**CNAG_05555 (60S ribosomal protein L8) in Cryptococcus neoformans**

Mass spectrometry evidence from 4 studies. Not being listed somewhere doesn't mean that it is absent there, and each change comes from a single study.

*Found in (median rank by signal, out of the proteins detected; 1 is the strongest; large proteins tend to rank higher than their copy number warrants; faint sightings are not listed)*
- cultured cells	no. 31 of 2700 (3 studies, 18 to 87)

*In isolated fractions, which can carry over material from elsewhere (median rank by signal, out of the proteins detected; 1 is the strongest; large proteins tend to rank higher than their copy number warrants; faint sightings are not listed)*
- cultured cells, cytoplasm	no. 42 of 820 (1 study)

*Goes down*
- Cryptococcus neoformans KN99 cells; DMEM at 37°C and 5% CO2 vs YPD at 30°C, wild type: 1.7-fold (n=4)